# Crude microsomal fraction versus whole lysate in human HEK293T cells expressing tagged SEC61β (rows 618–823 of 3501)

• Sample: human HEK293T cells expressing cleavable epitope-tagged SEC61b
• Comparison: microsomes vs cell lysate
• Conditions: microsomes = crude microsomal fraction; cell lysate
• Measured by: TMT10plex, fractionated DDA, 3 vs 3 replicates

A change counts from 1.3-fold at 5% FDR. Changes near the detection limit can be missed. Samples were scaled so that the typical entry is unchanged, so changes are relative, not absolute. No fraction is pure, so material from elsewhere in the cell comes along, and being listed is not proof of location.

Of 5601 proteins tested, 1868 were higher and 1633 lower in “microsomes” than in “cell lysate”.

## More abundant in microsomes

| gene | name | factor |
| --- | --- | --- |
| TMX2 | Thioredoxin-related transmembrane protein 2 | 2.7-fold |
| ATL2 | Atlastin-2 | 2.7-fold |
| HACD2 | Very-long-chain (3R)-3-hydroxyacyl-CoA dehydratase 2 | 2.7-fold |
| ATP6V0D1 | V-type proton ATPase subunit d 1 | 2.7-fold |
| PPAN | Suppressor of SWI4 1 homolog | 2.7-fold |
| ATF6 | Cyclic AMP-dependent transcription factor ATF-6 alpha | 2.7-fold |
| PI4K2A | Phosphatidylinositol 4-kinase type 2-alpha | 2.7-fold |
| PI4K2B | Phosphatidylinositol 4-kinase type 2-beta | 2.7-fold |
| RPF2 | Ribosome production factor 2 homolog | 2.7-fold |
| NAPB | Beta-soluble NSF attachment protein | 2.7-fold |
| RSL1D1 | Ribosomal L1 domain-containing protein 1 | 2.7-fold |
| GOSR1 | Golgi SNAP receptor complex member 1 | 2.7-fold |
| TMEM131 | Transmembrane protein 131 | 2.7-fold |
| DDX31 | ATP-dependent DNA helicase DDX31 | 2.7-fold |
| SGPL1 | Sphingosine-1-phosphate lyase 1 | 2.7-fold |
| VAMP3 | Vesicle-associated membrane protein 3 | 2.7-fold |
| SCAF1 | Splicing factor, arginine/serine-rich 19 | 2.7-fold |
| B4GALT1 | Beta-1,4-galactosyltransferase 1 | 2.7-fold |
| RRS1 | Ribosome biogenesis regulatory protein homolog | 2.7-fold |
| PDZD8 | PDZ domain-containing protein 8 | 2.7-fold |
| NBPF10 | NBPF family member NBPF10 | 2.7-fold |
| FKBP8 | Peptidyl-prolyl cis-trans isomerase FKBP8 | 2.7-fold |
| PAK1IP1 | p21-activated protein kinase-interacting protein 1 | 2.7-fold |
| CLCN5 | H(+)/Cl(-) exchange transporter 5 | 2.7-fold |
| ELAVL2 | ELAV-like protein 2 | 2.7-fold |
| TMED4 | Transmembrane emp24 domain-containing protein 4 | 2.7-fold |
| ADAM9 | Disintegrin and metalloproteinase domain-containing protein 9 | 2.7-fold |
| GRAMD1C | Protein Aster-C | 2.7-fold |
| USP25 | Ubiquitin carboxyl-terminal hydrolase 25 | 2.7-fold |
| SDF2L1 | Stromal cell-derived factor 2-like protein 1 | 2.6-fold |
| WDR18 | WD repeat-containing protein 18 | 2.6-fold |
| LYAR | Cell growth-regulating nucleolar protein | 2.6-fold |
| NKRF | NF-kappa-B-repressing factor | 2.6-fold |
| TMED9 | Transmembrane emp24 domain-containing protein 9 | 2.6-fold |
| SDF2 | Stromal cell-derived factor 2 | 2.6-fold |
| CCDC77 | Coiled-coil domain-containing protein 77 | 2.6-fold |
| ZFP62 | Zinc finger protein 62 homolog | 2.6-fold |
| CCDC59 | Thyroid transcription factor 1-associated protein 26 | 2.6-fold |
| RUSF1 | RUS family member 1 | 2.6-fold |
| STX10 | Syntaxin-10 | 2.6-fold |
| PRDM15 | PR domain zinc finger protein 15 | 2.6-fold |
| TMEM33 | Transmembrane protein 33 | 2.6-fold |
| RTN3 | Reticulon-3 | 2.6-fold |
| AGPS | Alkyldihydroxyacetonephosphate synthase, peroxisomal | 2.6-fold |
| MAP7D1 | MAP7 domain-containing protein 1 | 2.6-fold |
| GNL2 | Nucleolar GTP-binding protein 2 | 2.6-fold |
| SCP2 | Sterol carrier protein 2 | 2.6-fold |
| PEX3 | Peroxisomal biogenesis factor 3 | 2.6-fold |
| SLMAP | Sarcolemmal membrane-associated protein | 2.6-fold |
| TMEM164 | Transmembrane protein 164 | 2.6-fold |
| CCDC12 | Coiled-coil domain-containing protein 12 | 2.6-fold |
| FAM219B | Protein FAM219B | 2.6-fold |
| SLC9A7 | Sodium/hydrogen exchanger 7 | 2.6-fold |
| NAPA | Alpha-soluble NSF attachment protein | 2.6-fold |
| UBAC2 | Ubiquitin-associated domain-containing protein 2 | 2.6-fold |
| CALU | Calumenin | 2.6-fold |
| SEC11A | Signal peptidase complex catalytic subunit SEC11A | 2.6-fold |
| RAB14 | Ras-related protein Rab-14 | 2.6-fold |
| ERAP1 | Endoplasmic reticulum aminopeptidase 1 | 2.6-fold |
| VAMP2 | Vesicle-associated membrane protein 2 | 2.6-fold |
| ISG20L2 | Interferon-stimulated 20 kDa exonuclease-like 2 | 2.6-fold |
| ZNF184 | Zinc finger protein 184 | 2.6-fold |
| PDE3B | cGMP-inhibited 3',5'-cyclic phosphodiesterase 3B | 2.6-fold |
| NVL | Nuclear valosin-containing protein-like | 2.6-fold |
| CDC40 | Pre-mRNA-processing factor 17 | 2.6-fold |
| FLT1 | Vascular endothelial growth factor receptor 1 | 2.6-fold |
| ZNF449 | Zinc finger protein 449 | 2.6-fold |
| GZF1 | GDNF-inducible zinc finger protein 1 | 2.6-fold |
| ZNF777 | Zinc finger protein 777 | 2.6-fold |
| ZSCAN29 | Zinc finger and SCAN domain-containing protein 29 | 2.6-fold |
| TM9SF2 | Transmembrane 9 superfamily member 2 | 2.6-fold |
| MYO5C | Unconventional myosin-Vc | 2.6-fold |
| ZNF721 | Zinc finger protein 721 | 2.6-fold |
| ZNF714 | Zinc finger protein 714 | 2.6-fold |
| TEX2 | Testis-expressed protein 2 | 2.6-fold |
| ZNF326 | DBIRD complex subunit ZNF326 | 2.6-fold |
| LAS1L | Ribosomal biogenesis protein LAS1L | 2.6-fold |
| ARHGEF18 | Rho guanine nucleotide exchange factor 18 | 2.6-fold |
| BLTP2 | Bridge-like lipid transfer protein family member 2 | 2.6-fold |
| YJU2B | Probable splicing factor YJU2B | 2.6-fold |
| LRPAP1 | Alpha-2-macroglobulin receptor-associated protein | 2.5-fold |
| ATP1B2 | Sodium/potassium-transporting ATPase subunit beta-2 | 2.5-fold |
| PHF5A | PHD finger-like domain-containing protein 5A | 2.5-fold |
| GPATCH4 | G patch domain-containing protein 4 | 2.5-fold |
| TMEM245 | Transmembrane protein 245 | 2.5-fold |
| CLGN | Calmegin | 2.5-fold |
| B3GLCT | Beta-1,3-glucosyltransferase | 2.5-fold |
| CEBPZ | CCAAT/enhancer-binding protein zeta | 2.5-fold |
| ZNF189 | Zinc finger protein 189 | 2.5-fold |
| AQR | RNA helicase aquarius | 2.5-fold |
| VAPB | Vesicle-associated membrane protein-associated protein B/C | 2.5-fold |
| DDX54 | ATP-dependent RNA helicase DDX54 | 2.5-fold |
| EMILIN2 | EMILIN-2 | 2.5-fold |
| NDFIP2 | NEDD4 family-interacting protein 2 | 2.5-fold |
| MIB1 | E3 ubiquitin-protein ligase MIB1 | 2.5-fold |
| ZNF761 | Zinc finger protein 761 | 2.5-fold |
| STAU2 | Double-stranded RNA-binding protein Staufen homolog 2 | 2.5-fold |
| ZNF845 | Zinc finger protein 845 | 2.5-fold |
| ZSCAN21 | Zinc finger and SCAN domain-containing protein 21 | 2.5-fold |
| ZNF92 | Zinc finger protein 92 | 2.5-fold |
| ZNF624 | Zinc finger protein 624 | 2.5-fold |
| CLCN3 | H(+)/Cl(-) exchange transporter 3 | 2.5-fold |
| ZNF254 | Zinc finger protein 254 | 2.5-fold |

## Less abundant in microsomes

| gene name | protein | factor |
| --- | --- | --- |
| CFDP1 | Craniofacial development protein 1 | 2.2-fold |
| MCU | Calcium uniporter protein, mitochondrial | 2.2-fold |
| MRPS34 | Small ribosomal subunit protein mS34 | 2.2-fold |
| KIF4A | Chromosome-associated kinesin KIF4A | 2.2-fold |
| FHOD1 | FH1/FH2 domain-containing protein 1 | 2.2-fold |
| ARG2 | Arginase-2, mitochondrial | 2.2-fold |
| ITSN1 | Intersectin-1 | 2.2-fold |
| CPSF7 | Cleavage and polyadenylation specificity factor subunit 7 | 2.2-fold |
| FHL3 | Four and a half LIM domains protein 3 | 2.1-fold |
| ADGRV1 | Adhesion G-protein coupled receptor V1 | 2.1-fold |
| ZBTB8OS | Protein archease | 2.1-fold |
| SLC30A9 | Proton-coupled zinc antiporter SLC30A9, mitochondrial | 2.1-fold |
| MRPL50 | Large ribosomal subunit protein mL50 | 2.1-fold |
| NGLY1 | Peptide-N(4)-(N-acetyl-beta-glucosaminyl)asparagine amidase | 2.1-fold |
| TIMELESS | Protein timeless homolog | 2.1-fold |
| CCDC51 | Mitochondrial potassium channel | 2.1-fold |
| DECR1 | 2,4-dienoyl-CoA reductase [(3E)-enoyl-CoA-producing], mitochondrial | 2.1-fold |
| MIS18A | Protein Mis18-alpha | 2.1-fold |
| MT-CO2 | Cytochrome c oxidase subunit 2 | 2.1-fold |
| TLE4 | Transducin-like enhancer protein 4 | 2.1-fold |
| EIF4G2 | Eukaryotic translation initiation factor 4 gamma 2 | 2.1-fold |
| PRIM2 | DNA primase large subunit | 2.1-fold |
| DOCK3 | Dedicator of cytokinesis protein 3 | 2.1-fold |
| HIRIP3 | HIRA-interacting protein 3 | 2.1-fold |
| SLC25A24 | Mitochondrial adenyl nucleotide antiporter SLC25A24 | 2.1-fold |
| NACC1 | Nucleus accumbens-associated protein 1 | 2.1-fold |
| DDX46 | Probable ATP-dependent RNA helicase DDX46 | 2.1-fold |
| PDE12 | 2',5'-phosphodiesterase 12 | 2.1-fold |
| PC | Pyruvate carboxylase, mitochondrial | 2.1-fold |
| VWA8 | von Willebrand factor A domain-containing protein 8 | 2.1-fold |
| BAG4 | BAG family molecular chaperone regulator 4 | 2.1-fold |
| HTATSF1 | 17S U2 SnRNP complex component HTATSF1 | 2.1-fold |
| AK2 | Adenylate kinase 2, mitochondrial | 2.1-fold |
| TOP2A | DNA topoisomerase 2-alpha | 2.1-fold |
| CRYZ | Quinone oxidoreductase | 2.1-fold |
| MDC1 | Mediator of DNA damage checkpoint protein 1 | 2.1-fold |
| SFPQ | Splicing factor, proline- and glutamine-rich | 2.1-fold |
| IQGAP1 | Ras GTPase-activating-like protein IQGAP1 | 2.1-fold |
| STAT5B | Signal transducer and activator of transcription 5B | 2.1-fold |
| PCF11 | Pre-mRNA cleavage complex 2 protein Pcf11 | 2.1-fold |
| SLC25A12 | Electrogenic aspartate/glutamate antiporter SLC25A12, mitochondrial | 2.1-fold |
| ZHX2 | Zinc fingers and homeoboxes protein 2 | 2.1-fold |
| SLC25A13 | Electrogenic aspartate/glutamate antiporter SLC25A13, mitochondrial | 2.1-fold |
| RSF1 | Remodeling and spacing factor 1 | 2.1-fold |
| FARP2 | FERM, ARHGEF and pleckstrin domain-containing protein 2 | 2.1-fold |
| PSPC1 | Paraspeckle component 1 | 2.1-fold |
| CLNS1A | Methylosome subunit pICln | 2.1-fold |
| POLG | DNA polymerase subunit gamma-1 | 2.1-fold |
| CENPH | Centromere protein H | 2.1-fold |
| TWNK | Twinkle mtDNA helicase | 2.1-fold |
| GHITM | Growth hormone-inducible transmembrane protein | 2.1-fold |
| TFB1M | Dimethyladenosine transferase 1, mitochondrial | 2.1-fold |
| L2HGDH | L-2-hydroxyglutarate dehydrogenase, mitochondrial | 2.1-fold |
| VDAC1 | Non-selective voltage-gated ion channel VDAC1 | 2.1-fold |
| CPOX | Oxygen-dependent coproporphyrinogen-III oxidase, mitochondrial | 2.1-fold |
| NDUFA2 | NADH dehydrogenase [ubiquinone] 1 alpha subcomplex subunit 2 | 2.1-fold |
| CHAMP1 | Chromosome alignment-maintaining phosphoprotein 1 | 2.1-fold |
| TIMM21 | Mitochondrial import inner membrane translocase subunit Tim21 | 2.1-fold |
| KIF22 | Kinesin-like protein KIF22 | 2.1-fold |
| GRK3 | G protein-coupled receptor kinase 3 | 2.1-fold |
| MCM3 | DNA replication licensing factor MCM3 | 2.1-fold |
| OPA1 | Dynamin-like GTPase OPA1, mitochondrial | 2.1-fold |
| RIC8A | Chaperone Ric-8A | 2.1-fold |
| DTYMK | Thymidylate kinase | 2.1-fold |
| AMOTL2 | Angiomotin-like protein 2 | 2-fold |
| ALDH4A1 | Delta-1-pyrroline-5-carboxylate dehydrogenase, mitochondrial | 2-fold |
| WAPL | Wings apart-like protein homolog | 2-fold |
| MTFR2 | Mitochondrial fission regulator 2 | 2-fold |
| PDCD2L | Programmed cell death protein 2-like | 2-fold |
| SIRT1 | NAD-dependent protein deacetylase sirtuin-1 | 2-fold |
| SLC25A11 | Mitochondrial 2-oxoglutarate/malate carrier protein | 2-fold |
| CUEDC2 | CUE domain-containing protein 2 | 2-fold |
| PTPMT1 | Phosphatidylglycerophosphatase and protein-tyrosine phosphatase 1 | 2-fold |
| EP300 | Histone acetyltransferase p300 | 2-fold |
| SPAG9 | C-Jun-amino-terminal kinase-interacting protein 4 | 2-fold |
| MAP2K6 | Dual specificity mitogen-activated protein kinase kinase 6 | 2-fold |
| PDSS2 | All trans-polyprenyl-diphosphate synthase PDSS2 | 2-fold |
| NACA | Nascent polypeptide-associated complex subunit alpha, muscle-specific form | 2-fold |
| SRSF11 | Serine/arginine-rich splicing factor 11 | 2-fold |
| HEBP1 | Heme-binding protein 1 | 2-fold |
| FANCD2 | Fanconi anemia group D2 protein | 2-fold |
| CBFB | Core-binding factor subunit beta | 2-fold |
| MRPL48 | Large ribosomal subunit protein mL48 | 2-fold |
| DIDO1 | Death-inducer obliterator 1 | 2-fold |
| NDUFS3 | NADH dehydrogenase [ubiquinone] iron-sulfur protein 3, mitochondrial | 2-fold |
| RABGAP1L | Rab GTPase-activating protein 1-like | 2-fold |
| CENPF | Centromere protein F | 2-fold |
| GFM1 | Elongation factor G, mitochondrial | 2-fold |
| AASDHPPT | L-aminoadipate-semialdehyde dehydrogenase-phosphopantetheinyl transferase | 2-fold |
| GRK2 | Beta-adrenergic receptor kinase 1 | 2-fold |
| TIMM50 | Mitochondrial import inner membrane translocase subunit TIM50 | 2-fold |
| KYAT3 | Kynurenine--oxoglutarate transaminase 3 | 2-fold |
| SPR | Sepiapterin reductase | 2-fold |
| RTF1 | RNA polymerase-associated protein RTF1 homolog | 2-fold |
| EVI5L | EVI5-like protein | 2-fold |
| CKMT1A | Creatine kinase U-type, mitochondrial | 2-fold |
| HSP90AB1 | Heat shock protein HSP 90-beta | 2-fold |
| RPRD1A | Regulation of nuclear pre-mRNA domain-containing protein 1A | 2-fold |
| MRPL41 | Large ribosomal subunit protein mL41 | 2-fold |
| FARSA | Phenylalanine--tRNA ligase alpha subunit | 2-fold |
| SBNO1 | Protein strawberry notch homolog 1 | 2-fold |
| TP53BP1 | TP53-binding protein 1 | 2-fold |
| MRPS25 | Small ribosomal subunit protein mS25 | 2-fold |